## Bifidobacterium longum subsp. infantis cells grown with L-cysteine as the sole added nitrogen source: whole-cell proteome

Bifidobacterium longum subsp. infantis is an infant gut commensal that ferments human milk oligosaccharides. These cells of the type strain were grown to mid-exponential phase in a modified MRS medium with lactose as the carbon source. The only added nitrogen was a small amount of L-cysteine, which the strain needs because it cannot make cysteine. This culture is the baseline for asking whether N-acetylglucosamine, an amino sugar in milk oligosaccharides, can serve as a nitrogen source.

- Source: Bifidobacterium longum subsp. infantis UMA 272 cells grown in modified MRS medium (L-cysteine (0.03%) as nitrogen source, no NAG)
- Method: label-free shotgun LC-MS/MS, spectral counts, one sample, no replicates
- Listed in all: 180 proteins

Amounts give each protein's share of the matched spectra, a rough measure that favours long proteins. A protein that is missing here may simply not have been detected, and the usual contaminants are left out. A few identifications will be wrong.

- groL Chaperonin GroEL | 120000 ppm
- HNS28_04320 Transketolase | 93000 ppm
- tuf Elongation factor Tu | 71000 ppm
- ldh2 L-lactate dehydrogenase | 61000 ppm
- rplL Large ribosomal subunit protein bL12 | 41000 ppm
- ilvC_1 Ketol-acid reductoisomerase (NADP(+)) | 40000 ppm
- eno Enolase | 38000 ppm
- rplJ Large ribosomal subunit protein uL10 | 33000 ppm
- pgk Phosphoglycerate kinase | 31000 ppm
- rplO Large ribosomal subunit protein uL15 | 28000 ppm
- rplW Large ribosomal subunit protein uL23 | 22000 ppm
- xfp Phosphoketolase | 21000 ppm
- rplE Large ribosomal subunit protein uL5 | 18000 ppm
- pyk Pyruvate kinase | 12000 ppm
- rplC Large ribosomal subunit protein uL3 | 12000 ppm
- tal Transaldolase | 8700 ppm
- dppE Dipeptide-binding protein DppE | 8500 ppm
- gsiB_2 ABC transporter substrate-binding protein | 8500 ppm
- rpsA Small ribosomal subunit protein bS1 | 8300 ppm
- fusA Elongation factor G | 8300 ppm
- glnA1 Glutamine synthetase | 8100 ppm
- gap Glyceraldehyde-3-phosphate dehydrogenase | 7400 ppm
- BLONGUMMC1_01931 Solute-binding protein family 5 domain-containing protein | 7200 ppm
- rplB Large ribosomal subunit protein uL2 | 6100 ppm
- hup DNA-binding protein HB1 | 6100 ppm
- metE 5-methyltetrahydropteroyltriglutamate--homocysteine methyltransferase | 6100 ppm
- gdhA Glutamate dehydrogenase | 5500 ppm
- rpoC DNA-directed RNA polymerase subunit beta' | 5300 ppm
- pnp Polyribonucleotide nucleotidyltransferase | 5100 ppm
- rpoB DNA-directed RNA polymerase subunit beta | 4900 ppm
- rpsB Small ribosomal subunit protein uS2 | 4700 ppm
- atpD ATP synthase subunit beta | 4700 ppm
- RY67_2227 Formate acetyltransferase | 4500 ppm
- gpmA 2,3-bisphosphoglycerate-dependent phosphoglycerate mutase | 4200 ppm
- pgm Phosphoglucomutase | 4200 ppm
- rplA Large ribosomal subunit protein uL1 | 4200 ppm
- rpsD Small ribosomal subunit protein uS4 | 4000 ppm
- DWV59_12115 Secretion protein | 3800 ppm
- pgi Glucose-6-phosphate isomerase | 3800 ppm
- ppc Phosphoenolpyruvate carboxylase | 3600 ppm
- tsf Elongation factor Ts | 3600 ppm
- metQ D-methionine-binding lipoprotein MetQ | 3400 ppm
- fucO Lactaldehyde reductase | 3400 ppm
- ackA Acetate kinase | 3400 ppm
- atpA ATP synthase subunit alpha | 3400 ppm
- atpG ATP synthase gamma chain | 3400 ppm
- rpsC Small ribosomal subunit protein uS3 | 3200 ppm
- GS08_06980 Cell wall synthesis protein Wag31 | 3000 ppm
- rpsE Small ribosomal subunit protein uS5 | 3000 ppm
- dnaK Chaperone protein DnaK | 3000 ppm
- glyA Serine hydroxymethyltransferase | 2800 ppm
- rpoA DNA-directed RNA polymerase subunit alpha | 2500 ppm
- BIFLH664_00917 DUF349 domain-containing protein | 2500 ppm
- BLI009_01385 Beta-galactosidase | 2300 ppm
- rpsH Small ribosomal subunit protein uS8 | 2300 ppm
- BLI009_05390 ABC transporter substrate-binding protein | 2300 ppm
- rpsP Small ribosomal subunit protein bS16 | 2300 ppm
- tig Trigger factor | 2300 ppm
- guaB Inosine-5'-monophosphate dehydrogenase | 2300 ppm
- BLONGUMMC1_00774 Cell division protein | 2100 ppm
- BLI009_06685 ABC transporter substrate-binding protein | 2100 ppm
- mdeA_2 Methionine gamma-lyase | 2100 ppm
- rpsG Small ribosomal subunit protein uS7 | 2100 ppm
- purH Bifunctional purine biosynthesis protein PurH | 1900 ppm
- rplR Large ribosomal subunit protein uL18 | 1900 ppm
- glyQS Glycine--tRNA ligase | 1900 ppm
- rplF Large ribosomal subunit protein uL6 | 1900 ppm
- fhs formate--tetrahydrofolate ligase | 1900 ppm
- nusA Transcription termination/antitermination protein NusA | 1900 ppm
- rpsF Small ribosomal subunit protein bS6 | 1900 ppm
- aspS Aspartate--tRNA(Asp/Asn) ligase | 1900 ppm
- sugC_1 ABC transporter ATP-binding component | 1900 ppm
- HNS28_04935 Peptide ABC transporter substrate-binding protein | 1900 ppm
- ppa Inorganic pyrophosphatase | 1900 ppm
- rplN Large ribosomal subunit protein uL14 | 1900 ppm
- gltB Glutamate synthase large subunit | 1700 ppm
- rpsR1 Small ribosomal subunit protein bS18 | 1700 ppm
- BIFLH23_01780 Pyridoxamine 5'-phosphate oxidase | 1700 ppm
- rplY Large ribosomal subunit protein bL25 | 1700 ppm
- rplQ Large ribosomal subunit protein bL17 | 1700 ppm
- rplI Large ribosomal subunit protein bL9 | 1700 ppm
- lnpD UDP-glucose 4-epimerase | 1700 ppm
- GS08_02375 Galactokinase | 1700 ppm
- rpsM Small ribosomal subunit protein uS13 | 1500 ppm
- pdxS Pyridoxal 5'-phosphate synthase subunit PdxS | 1500 ppm
- rplD Large ribosomal subunit protein uL4 | 1500 ppm
- RY67_686 Putative DNA protection during starvation protein | 1500 ppm
- ahpC Alkyl hydroperoxide reductase C | 1500 ppm
- groS 10 kDa chaperonin | 1500 ppm
- BLI009_09695 Response regulator | 1500 ppm
- acnA Aconitate hydratase | 1500 ppm
- RY67_2419 Phosphoribosylformylglycinamidine synthase | 1500 ppm
- infB Translation initiation factor IF-2 | 1500 ppm
- rplP Large ribosomal subunit protein uL16 | 1300 ppm
- purC Phosphoribosylaminoimidazole-succinocarboxamide synthase | 1300 ppm
- BIFLH23_02238 Unassigned protein | 1300 ppm
- BLJG463_00186 R3H domain protein | 1300 ppm
- RY67_2249 Phosphate acetyltransferase | 1300 ppm
- GS08_01080 Amino acid ABC transporter substrate-binding protein | 1300 ppm
- BLIC_c02081 Bifunctional beta-D-glucosidase/beta-D-fucosidase | 1300 ppm
- glgE1 Alpha-1,4-glucan:maltose-1-phosphate maltosyltransferase | 1300 ppm
- secA Protein translocase subunit SecA | 1300 ppm
- valS Valine--tRNA ligase | 1300 ppm
- RY67_1470 Putative glucokinase | 1300 ppm
- ftsZ Cell division protein FtsZ | 1300 ppm
- pstS2 Phosphate-binding protein | 1300 ppm
- guaA GMP synthase [glutamine-hydrolyzing] | 1300 ppm
- BLIC_c02313 Universal stress protein/MSMEI_3859 | 1300 ppm
- rpmC Large ribosomal subunit protein uL29 | 1100 ppm
- RY67_455 cysteine-S-conjugate beta-lyase | 1100 ppm
- HNS28_03660 branched-chain-amino-acid transaminase | 1100 ppm
- pyrH Uridylate kinase | 1100 ppm
- BLJG463_01959 Cupin | 1100 ppm
- efp Elongation factor P | 1100 ppm
- bceA_5 Bacitracin export ATP-binding protein BceA | 1100 ppm
- pepE Aminopeptidase | 1100 ppm
- HNS28_07375 Aminopeptidase | 1100 ppm
- atpF ATP synthase subunit b | 1100 ppm
- E6L38_04090 Transporter substrate-binding domain-containing protein | 1100 ppm
- CWE05_07840 Acetolactate synthase | 1100 ppm
- carB Carbamoyl phosphate synthase large chain | 1100 ppm
- adk Adenylate kinase | 1100 ppm
- ffh Signal recognition particle protein | 1100 ppm
- rpsK Small ribosomal subunit protein uS11 | 1100 ppm
- yjhH 2-keto-3-deoxy-galactonate aldolase YagE | 1100 ppm
- BLONGUMMC1_02141 Probable transcriptional regulatory protein BLONGUMMC1_02141 | 1100 ppm
- BIFLH23_00199 Transcription termination factor Rho | 1100 ppm
- BLI009_01030 Helicase | 1100 ppm
- alaS Alanine--tRNA ligase | 1100 ppm
- rplX Large ribosomal subunit protein uL24 | 1100 ppm
- rplV Large ribosomal subunit protein uL22 | 1100 ppm
- rpsJ Small ribosomal subunit protein uS10 | 1100 ppm
- pyrG CTP synthase | 1100 ppm
- hisD Histidinol dehydrogenase | 1100 ppm
- RY67_337 Aldehyde-alcohol dehydrogenase | 1100 ppm
- rpsL Small ribosomal subunit protein uS12 | 850 ppm
- rpsO Small ribosomal subunit protein uS15 | 850 ppm
- rpmB_1 Large ribosomal subunit protein bL28 | 850 ppm
- BLI009_03110 Putative proline/betaine transporter | 850 ppm
- rpmI Large ribosomal subunit protein bL35 | 850 ppm
- typA Large ribosomal subunit assembly factor BipA | 850 ppm
- RY67_916 6-phosphogluconate dehydrogenase, decarboxylating | 850 ppm
- rpiA Ribose-5-phosphate isomerase A | 850 ppm
- rplK Large ribosomal subunit protein uL11 | 850 ppm
- frr Ribosome-recycling factor | 850 ppm
- greA Transcription elongation factor GreA | 850 ppm
- glmM Phosphoglucosamine mutase | 850 ppm
- glgB 1,4-alpha-glucan branching enzyme GlgB | 850 ppm
- thiC Multifunctional fusion protein | 850 ppm
- rplM Large ribosomal subunit protein uL13 | 850 ppm
- tcyA L-cystine-binding protein TcyA | 850 ppm
- rpsI Small ribosomal subunit protein uS9 | 850 ppm
- yurY Fe-S cluster assembly ATPase SufC | 850 ppm
- thrS Threonine--tRNA ligase | 850 ppm
- apt Adenine phosphoribosyltransferase | 850 ppm
- smc_1 Chromosome partition protein Smc | 640 ppm
- rpsS Small ribosomal subunit protein uS19 | 640 ppm
- metN2 Methionine import ATP-binding protein MetN 2 | 640 ppm
- rpsQ Small ribosomal subunit protein uS17 | 640 ppm
- rpmA Large ribosomal subunit protein bL27 | 640 ppm
- BLI009_02940 Trypsin-like peptidase domain-containing protein | 640 ppm
- rplT Large ribosomal subunit protein bL20 | 640 ppm
- E6L38_00055 Poly(Hydroxyalcanoate) granule associated protein (Phasin) | 640 ppm
- galT1 Galactose-1-phosphate uridylyltransferase | 640 ppm
- BLONGUMMC1_01754 UPF0182 protein BLONGUMMC1_01754 | 640 ppm
- sucC Succinate--CoA ligase | 640 ppm
- BLI009_07020 Aldose 1-epimerase family protein | 640 ppm
- BLI009_06445 Thiamine pyrimidine synthase | 640 ppm
- BIFLH23_02463 L-fuconate dehydratase | 640 ppm
- gatB Aspartyl/glutamyl-tRNA(Asn/Gln) amidotransferase subunit B | 640 ppm
- atpFH ATP synthase subunit delta | 640 ppm
- yfeA Periplasmic chelated iron-binding protein YfeA | 640 ppm
- APC1503_1010 ABC transporter | 640 ppm
- RY67_2344 Uncharacterized protein | 640 ppm
- rpmD Large ribosomal subunit protein uL30 | 640 ppm
- rplS Large ribosomal subunit protein bL19 | 640 ppm
- rnj Ribonuclease J | 640 ppm
- hisS Histidine--tRNA ligase | 640 ppm
- RY67_1244 UDP-glucose 4-epimerase | 640 ppm
- rdgB dITP/XTP pyrophosphatase | 640 ppm

Chaperonin GroEL, elongation factor Tu, L-lactate dehydrogenase and ribosomal proteins are among the most abundant proteins. Transketolase, transaldolase and phosphoketolase are prominent, fitting the phosphoketolase-based 'bifid shunt' these bacteria use to ferment sugars. The nitrogen-assimilating enzymes glutamine synthetase and glutamate dehydrogenase are detected, along with several ABC-transporter binding proteins for peptides and amino acids. Values are each protein's share of the sample's spectral counts, not absolute amounts.